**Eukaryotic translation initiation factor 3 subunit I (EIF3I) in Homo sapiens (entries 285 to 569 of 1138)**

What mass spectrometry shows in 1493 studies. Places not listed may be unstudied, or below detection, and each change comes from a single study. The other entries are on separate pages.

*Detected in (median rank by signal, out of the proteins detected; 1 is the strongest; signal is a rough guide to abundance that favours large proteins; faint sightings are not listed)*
MCF7 cells  rank 590 of 4200 (36 studies, middle half 460 to 800)
Huh7 cells (Homo sapiens with Zika virus)  rank 390 of 1800 (1 study)
HSB-2 cells  rank 520 of 3300 (1 study)
acute myeloid leukemia cells  rank 600 of 4300 (1 study)
HFFF-TERT fibroblasts (Homo sapiens with human cytomegalovirus)  rank 690 of 5800 (1 study)
H1299 cells  rank 780 of 7300 (3 studies, 520 to 820)
LNCaP cells  rank 640 of 5000 (8 studies, middle half 440 to 990)
synovial membrane  rank 760 of 7000 (1 study)
prostate tumor xenograft  rank 360 of 1500 (1 study)
hTERT RPE-1 cells  rank 780 of 7100 (3 studies, 720 to 880)
A549-hACE2 cells (Homo sapiens with Severe acute respiratory syndrome coronavirus 2)  rank 750 of 6700 (1 study)
SQ20B cells  rank 520 of 3200 (1 study)
leukemic stem/progenitor cells  rank 820 of 7800 (1 study)
iPSC-derived neural stem cells  rank 360 of 1500 (1 study)
HT-29 cells  rank 790 of 7100 (6 studies, 420 to 2300)
pericytes (Homo sapiens with Human immunodeficiency virus 1 with Severe acute respiratory syndrome coronavirus 2)  rank 750 of 6500 (1 study)
HUVEC  rank 730 of 6000 (7 studies, 390 to 1300)
mature monocyte-derived dendritic cells (Homo sapiens with human herpesvirus 2)  rank 580 of 3800 (1 study)
cancer-associated fibroblasts  rank 770 of 6700 (2 studies, 390 to 1100)
KM12 cells  rank 690 of 5500 (2 studies, 690 to 700)
RCC4 cells  rank 750 of 6300 (1 study)
thymus  rank 520 of 3100 (1 study)
HFFF2 cells  rank 770 of 6700 (1 study)
neural stem cells  rank 870 of 8400 (2 studies, 730 to 1000)
RERF-LC-KJ cells  rank 540 of 3300 (1 study)
LNCaP-abl cells  rank 410 of 1900 (1 study)
mobilized peripheral blood CD34+ cells  rank 860 of 8300 (1 study)
A549 cells (Homo sapiens with Influenza B virus)  rank 690 of 5300 (1 study)
A549-hACE2 cells  rank 780 of 6700 (1 study)
H1792 cells  rank 510 of 2900 (1 study)
IMR-32 cells  rank 540 of 3200 (1 study)
colorectal cancer organoids  rank 650 of 4600 (4 studies, 440 to 670)
PL45 cells  rank 480 of 2500 (1 study)
OVCAR-3 cells  rank 820 of 7300 (3 studies, 730 to 1100)
microglia  rank 810 of 7200 (1 study)
SEM cells  rank 870 of 8100 (1 study)
liver sinusoidal endothelial cells  rank 800 of 6800 (1 study)
SW1990 cells  rank 810 of 7000 (1 study)
Huh7 cells (Homo sapiens with Poliovirus)  rank 410 of 1800 (1 study)
HGEK-16 gingival keratinocytes  rank 540 of 3100 (1 study)
gastric cancer cell lines  rank 840 of 7500 (1 study)
HaCaT cells  rank 490 of 2500 (9 studies, middle half 420 to 590)
A2780 cells  rank 760 of 6100 (4 studies, 440 to 910)
mature monocyte-derived dendritic cells  rank 600 of 3800 (1 study)
HepG2 cells  rank 750 of 6000 (20 studies, middle half 590 to 1100)
MOLT-16 cells  rank 560 of 3400 (1 study)
KM12L4a cells  rank 730 of 5600 (1 study)
iPSC-derived podocytes  rank 570 of 3400 (1 study)
HGEK-16 gingival keratinocytes (Homo sapiens with Aggregatibacter aphrophilus)  rank 560 of 3300 (1 study)
pericytes (Homo sapiens with Severe acute respiratory syndrome coronavirus 2)  rank 790 of 6500 (1 study)
THP-1 cells  rank 650 of 4400 (20 studies, middle half 520 to 810)
ME-1 cells  rank 740 of 5800 (1 study)
SUP-T1 cells  rank 510 of 2700 (2 studies, 430 to 590)
ES-2 cells  rank 680 of 4800 (1 study)
cholangiocytes  rank 850 of 7500 (1 study)
monocyte-derived mature dendritic cells (Homo sapiens with Human alphaherpesvirus 2)  rank 610 of 3900 (1 study)
imBMEP-A cells  rank 590 of 3500 (1 study)
exocrine pancreas  rank 750 of 5800 (2 studies, 670 to 840)
Caki-2 cells  rank 450 of 2100 (2 studies, 450 to 460)
VL-17A cells  rank 780 of 6100 (1 study)
T24 cells  rank 540 of 3000 (3 studies, 140 to 600)
LOUCY cells  rank 600 of 3600 (1 study)
iPSC-derived cardioids  rank 670 of 4600 (1 study)
iPSC-derived neuronal cells  rank 870 of 7600 (1 study)
embryoid bodies  rank 850 of 7200 (1 study)
CHME3 cells  rank 610 of 3800 (1 study)
skin organoid epidermis  rank 840 of 7100 (1 study)
osteoblasts  rank 840 of 7100 (1 study)
meibomian gland carcinoma cells  rank 620 of 3800 (1 study)
naive T cells  rank 740 of 5400 (1 study)
bladder cancer cell lines  rank 700 of 4900 (1 study)
iPSC-derived microglia  rank 810 of 6500 (3 studies, 760 to 1100)
RMG-1 cells  rank 510 of 2500 (1 study)
MM.1S cells  rank 760 of 5600 (8 studies, middle half 700 to 870)
ocular surface  rank 400 of 1600 (1 study)
ACH-3P cells  rank 510 of 2600 (1 study)
LNCaP AI cells  rank 830 of 6700 (1 study)
breast cell lines  rank 490 of 2300 (1 study)
AMO-1 cells  rank 640 of 3900 (2 studies, 340 to 940)
stem cell-derived cerebral organoids  rank 760 of 5600 (1 study)
fibroblasts (Homo sapiens with Murine respirovirus)  rank 870 of 7300 (1 study)
A549 cells (Homo sapiens with Severe acute respiratory syndrome coronavirus 2)  rank 650 of 4100 (4 studies, 360 to 950)
Hs 578T cells  rank 760 of 5600 (2 studies, 340 to 1200)
OVSAHO cells  rank 720 of 5000 (1 study)
bone marrow reticulocytes  rank 430 of 1700 (1 study)
cultured breast cell line  rank 850 of 6900 (1 study)
HCA2 fibroblasts  rank 450 of 2000 (1 study)
hematopoietic stem cells  rank 600 of 3500 (1 study)
Caco-2 cells (Homo sapiens with Severe acute respiratory syndrome coronavirus 2)  rank 730 of 5100 (4 studies, 470 to 1000)
umbilical vein endothelial cells  rank 660 of 4100 (6 studies, 460 to 820)
mammary epithelial and breast cancer cell lines  rank 680 of 4300 (1 study)
Panc 10.05 cells  rank 760 of 5500 (1 study)
HPAF-II cells  rank 540 of 2700 (3 studies, 410 to 560)
prostate cancer cells  rank 870 of 7100 (3 studies, 680 to 1100)
SK-N-SH cells  rank 590 of 3300 (1 study)
pelvis bone marrow  rank 760 of 5500 (1 study)
AsPC-1 cells  rank 650 of 4000 (3 studies, 620 to 850)
CD34+ bone marrow cells  rank 670 of 4100 (1 study)
mature monocyte-derived dendritic cells (Homo sapiens with human herpesvirus 1)  rank 640 of 3800 (1 study)
fibroblasts  rank 790 of 5700 (6 studies, 530 to 1200)
monocyte-derived mature dendritic cells  rank 650 of 3900 (1 study)
NCI-H1568 cells  rank 890 of 7200 (1 study)
neuroepithelial stem cells  rank 600 of 3200 (1 study)
aortic smooth muscle cells  rank 770 of 5300 (1 study)
reticulocytes  rank 360 of 1200 (1 study)
MKN cells  rank 500 of 2200 (1 study)
skin fibroblasts  rank 680 of 4100 (9 studies, middle half 550 to 750)
Hs 766T cells  rank 520 of 2400 (2 studies, 510 to 530)
organotypic epidermis  rank 870 of 6700 (1 study)
SK-N-SH cells (Homo sapiens with West Nile virus)  rank 600 of 3200 (1 study)
Tig120 fibroblasts  rank 620 of 3500 (1 study)
low-grade serous ovarian carcinoma cell lines  rank 790 of 5500 (1 study)
dermal fibroblasts  rank 780 of 5300 (10 studies, middle half 600 to 1000)
vertebra  rank 810 of 5700 (1 study)
Calu-3 cells  rank 930 of 7400 (2 studies, 720 to 1100)
H1944 cells  rank 550 of 2700 (1 study)
pluripotent stem cell-derived neurons  rank 690 of 4100 (1 study)
blastocyst  rank 820 of 5800 (1 study)
gingival fibroblasts (Homo sapiens with Human alphaherpesvirus 1)  rank 780 of 5200 (1 study)
MEG-01 cells  rank 930 of 7300 (2 studies, 910 to 940)
lentoid bodies  rank 1000 of 8700 (1 study)
myoblasts  rank 560 of 2700 (2 studies, 380 to 740)
HepAD38 cells  rank 720 of 4400 (1 study)
adipose-derived stem cells  rank 610 of 3100 (1 study)
HGEK-16 gingival keratinocytes (Homo sapiens with Aggregatibacter aphrophilus with Aggregatibacter actinomycetemcomitans)  rank 630 of 3300 (1 study)
lung adenocarcinoma cells  rank 930 of 7100 (2 studies, 390 to 1500)
Caco-2 cells  rank 740 of 4500 (7 studies, 470 to 1800)
SK-N-SH cells (Homo sapiens with Japanese encephalitis virus)  rank 620 of 3200 (1 study)
iPSC-derived neural stem cells (Homo sapiens with Dengue virus)  rank 430 of 1500 (1 study)
AC16 cells  rank 890 of 6500 (2 studies, 650 to 1100)
Huh-7 Lunet cells  rank 580 of 2700 (1 study)
HCC1937 cells  rank 710 of 4100 (1 study)
monocyte-derived mature dendritic cells (Homo sapiens with Human alphaherpesvirus 1)  rank 700 of 3900 (1 study)
articular chondrocytes  rank 700 of 4000 (2 studies, 400 to 1000)
iPSC-derived astrocytes (Homo sapiens with JC polyomavirus)  rank 970 of 7600 (1 study)
Huh7 xenograft tumor (Homo sapiens with Mus musculus)  rank 740 of 4400 (1 study)
peripheral blood leukemia cells  rank 840 of 5600 (3 studies, 780 to 970)
bone marrow plasma cells  rank 790 of 4900 (2 studies, 500 to 1100)
brain microvascular endothelial cells  rank 780 of 4900 (5 studies, 680 to 860)
BT-549 cells  rank 860 of 5900 (4 studies, 610 to 1200)
OMM2.3 cells  rank 650 of 3300 (1 study)
A375R cells  rank 850 of 5600 (1 study)
induced regulatory T cells  rank 670 of 3500 (1 study)
PNT1A cells  rank 820 of 5300 (1 study)
naive B cells  rank 650 of 3300 (2 studies, 480 to 830)
1411H cells  rank 520 of 2100 (1 study)
HK-2 cells (Homo sapiens with Severe acute respiratory syndrome coronavirus 2)  rank 750 of 4300 (1 study)
U-87 MG cells  rank 820 of 5200 (4 studies, 440 to 1200)
ARPE-19 cells  rank 930 of 6600 (2 studies, 870 to 980)
pancreatic neuroendocrine neoplasm  rank 950 of 7000 (1 study)
ovarian tumor  rank 980 of 7300 (3 studies, 930 to 2100)
pancreatic duct-like organoids  rank 830 of 5200 (2 studies, 530 to 1100)
SW480 and SW620 cells  rank 700 of 3700 (1 study)
neuroblastoma cells  rank 600 of 2700 (2 studies, 490 to 700)
peripheral blood AML blasts  rank 860 of 5500 (1 study)
786-O cells  rank 510 of 1900 (2 studies, 320 to 700)
SCC-25 cells  rank 670 of 3300 (1 study)
tumor  rank 930 of 6200 (1 study)
frontal lobe  rank 640 of 3000 (1 study)
MNT-1 cells  rank 890 of 5800 (2 studies, 670 to 1100)
diffuse intrinsic pontine glioma cells  rank 600 of 2600 (1 study)
Caki-1 cells  rank 560 of 2200 (3 studies, 340 to 690)
MCF10A cells  rank 800 of 4500 (10 studies, middle half 750 to 1000)
LN-229 cells  rank 530 of 2000 (2 studies, 340 to 710)
HSMM-C3 cells  rank 760 of 4100 (1 study)
Ishikawa cells  rank 870 of 5400 (2 studies, 870 to 880)
KYSE-270 cells  rank 1100 of 8300 (1 study)
HD-MB03 cells  rank 780 of 4300 (2 studies, 660 to 910)
THP-1 macrophages  rank 750 of 4000 (10 studies, middle half 740 to 930)
OKF6/TERT1 cells  rank 780 of 4100 (1 study)
coronary artery endothelial cells  rank 750 of 3900 (4 studies, 630 to 1100)
MDA-MB-436 cells  rank 490 of 1600 (1 study)
BPH1 cells  rank 480 of 1600 (1 study)
patient-derived glioblastoma cells  rank 770 of 4100 (1 study)
CFPAC-1 cells  rank 570 of 2200 (2 studies, 550 to 580)
melanoma tumor  rank 630 of 2700 (1 study)
induced hepatocytes  rank 930 of 5900 (1 study)
medulloblastoma  rank 1100 of 7700 (2 studies, 800 to 1300)
testicular peritubular cells  rank 620 of 2600 (2 studies, 400 to 830)
iPSC-derived retinal pigment epithelium  rank 1100 of 7600 (1 study)
luminal progenitor cells  rank 930 of 5800 (1 study)
UPMM3 cells  rank 700 of 3200 (1 study)
SK-BR-3 cells  rank 920 of 5600 (3 studies, 700 to 1600)
Burkitt lymphoma tumor  rank 860 of 4900 (1 study)
Merkel cell carcinoma xenograft tumor (Homo sapiens with Mus musculus)  rank 1300 of 11000 (1 study)
foreskin fibroblasts  rank 680 of 3000 (3 studies, 520 to 810)
N/TERT-1 keratinocytes  rank 1000 of 6900 (1 study)
astrocytes  rank 780 of 4000 (3 studies, 580 to 850)
BT-20 cells  rank 960 of 6000 (2 studies, 940 to 990)
low-density neutrophils  rank 710 of 3200 (1 study)
double-positive cells  rank 940 of 5800 (1 study)
Huh7 cells (Homo sapiens with Dengue virus)  rank 530 of 1800 (1 study)
THP-1 cells (Homo sapiens with Mycobacterium marinum)  rank 690 of 3100 (1 study)
T47D cells  rank 820 of 4300 (8 studies, middle half 660 to 960)
NIH:OVCAR-3 cells  rank 880 of 4900 (1 study)
SU.86.86 cells  rank 1100 of 7900 (1 study)
dermal microvascular endothelial cells  rank 1000 of 6700 (2 studies, 960 to 1100)
KGN cells  rank 800 of 4100 (3 studies, 700 to 850)
BeWo b30 cells  rank 800 of 4000 (1 study)
CD4+ T cells  rank 910 of 5200 (4 studies, 650 to 1700)
BT12 cells  rank 610 of 2400 (1 study)
EA.hy926 cells  rank 1100 of 7900 (2 studies, 940 to 1300)
THP-1 macrophages (Homo sapiens with Vaccinia virus)  rank 1100 of 7200 (1 study)
metastatic pancreatic ductal adenocarcinoma tumor  rank 1100 of 7000 (1 study)
D283 Med cells  rank 1200 of 9600 (1 study)
endothelial cells  rank 840 of 4300 (1 study)
enteroids  rank 1000 of 6300 (1 study)
pancreatic tumor  rank 920 of 5100 (4 studies, 830 to 1000)
granulosa cells  rank 810 of 4000 (4 studies, 540 to 1200)
placental villi (Homo sapiens with Zika virus)  rank 730 of 3200 (1 study)
ascending colon  rank 610 of 2300 (1 study)
SW1710 cells  rank 650 of 2500 (1 study)
OV231 cells  rank 1100 of 7200 (1 study)
C-33 A cells  rank 480 of 1400 (1 study)
epidermal keratinocytes  rank 660 of 2600 (2 studies, 470 to 850)
OE19 cells  rank 740 of 3200 (1 study)
dermal lymphatic endothelial cells  rank 890 of 4600 (1 study)
liver spheroids  rank 1000 of 5900 (1 study)
umbilical cord blood  rank 620 of 2200 (1 study)
cartilage chondrocytes  rank 730 of 3100 (1 study)
OE33 cells  rank 890 of 4600 (2 studies, 840 to 940)
iPSC-derived cardiomyocytes  rank 900 of 4600 (8 studies, middle half 780 to 1100)
MDA-MB-415 cells  rank 840 of 4000 (1 study)
neurons  rank 1000 of 5800 (1 study)
alveolar type 2 epithelial cells  rank 680 of 2600 (1 study)
astrocytes (Homo sapiens with Human immunodeficiency virus 1 with Severe acute respiratory syndrome coronavirus 2)  rank 990 of 5600 (1 study)
astrocytes (Homo sapiens with Severe acute respiratory syndrome coronavirus 2)  rank 990 of 5600 (1 study)
cerebral organoids  rank 980 of 5400 (9 studies, middle half 750 to 1100)
SK-HEP-1 cells  rank 810 of 3600 (1 study)
ABC-1 cells  rank 770 of 3300 (1 study)
peripheral blood mononuclear cells  rank 1000 of 5900 (5 studies, 710 to 1500)
MCF7-TR cells  rank 750 of 3100 (1 study)
pancreas  rank 810 of 3600 (6 studies, 510 to 1400)
CD3+ T cells  rank 750 of 3100 (1 study)
MRC-5 cells  rank 660 of 2400 (2 studies, 550 to 780)
kidney organoids  rank 840 of 3800 (2 studies, 810 to 870)
cultured adipocytes  rank 1000 of 6000 (1 study)
MDA-MB-231-LM2 cells  rank 1000 of 5600 (1 study)
iPSC-derived midbrain progenitor cells  rank 1100 of 6700 (1 study)
CHLA-266 cells  rank 720 of 2700 (1 study)
CHP-212 cells  rank 600 of 1900 (1 study)
regulatory T cells  rank 760 of 3100 (1 study)
BEAS-2B cells  rank 690 of 2500 (3 studies, 500 to 1200)
glioma stem cells  rank 1200 of 7000 (3 studies, 580 to 2200)
myotubes  rank 700 of 2500 (3 studies, 410 to 1200)
lung tumor  rank 950 of 4700 (5 studies, 600 to 1100)
synovial fibroblasts  rank 1100 of 6000 (1 study)
WaGa cells (Homo sapiens with Merkel cell polyomavirus)  rank 900 of 4200 (1 study)
monocytes (Homo sapiens with Zika virus)  rank 740 of 2800 (1 study)
bronchial epithelial cells  rank 840 of 3700 (3 studies, 430 to 1100)
melanoma  rank 1200 of 7300 (3 studies, 330 to 2400)
H441 cells  rank 1200 of 7600 (3 studies, 700 to 1300)
Capan-2 cells  rank 690 of 2400 (3 studies, 510 to 780)
HPAC cells  rank 690 of 2400 (3 studies, 460 to 870)
neural stem cell spheroids  rank 720 of 2600 (1 study)
differentiated SH-SY5Y cells  rank 510 of 1300 (1 study)
circulating osteoprogenitor cells  rank 750 of 2900 (1 study)
RD cells (Homo sapiens with Enterovirus A71)  rank 720 of 2600 (1 study)
internal thoracic artery endothelial cells  rank 770 of 3000 (1 study)
bronchoalveolar lavage fluid  rank 960 of 4600 (1 study)
esophagus  rank 830 of 3400 (5 studies, 400 to 1100)
myoblasts (Homo sapiens with Zika virus)  rank 810 of 3300 (1 study)
HSC-6 cells  rank 810 of 3200 (1 study)
HMC3 cells  rank 1300 of 8100 (2 studies, 750 to 1800)
conventional CD4+ T cells  rank 780 of 3000 (1 study)
urinary bladder  rank 970 of 4600 (1 study)
colon organoids  rank 830 of 3300 (3 studies, 740 to 930)
bone marrow mesenchymal progenitor cells  rank 850 of 3500 (1 study)
monocyte-derived dendritic cells  rank 660 of 2100 (1 study)
UPMM2 cells  rank 790 of 3000 (1 study)
brain endothelial cells  rank 1300 of 8500 (1 study)
skull  rank 940 of 4200 (2 studies, 870 to 1000)
placental villi  rank 820 of 3200 (1 study)
NUGC cells  rank 690 of 2200 (1 study)
MKL-1 cells (Homo sapiens with Merkel cell polyomavirus)  rank 910 of 3900 (1 study)
thyroid gland  rank 920 of 4000 (3 studies, 880 to 1400)
epidermis of skin equivalent  rank 880 of 3700 (1 study)
HFE cells  rank 600 of 1700 (1 study)
AML blasts  rank 1100 of 5800 (2 studies, 850 to 1400)
brain organoids (Homo sapiens with Oropouche virus)  rank 1100 of 5200 (1 study)
chronic lymphocytic leukemia cells  rank 910 of 3800 (3 studies, 680 to 990)
lymphoblastoid cells  rank 890 of 3600 (2 studies, 720 to 1100)
iPSC-derived endothelial cells  rank 1200 of 6700 (1 study)
COR-L24 cells  rank 1400 of 8500 (1 study)
peripheral blood leukocytes  rank 940 of 4100 (1 study)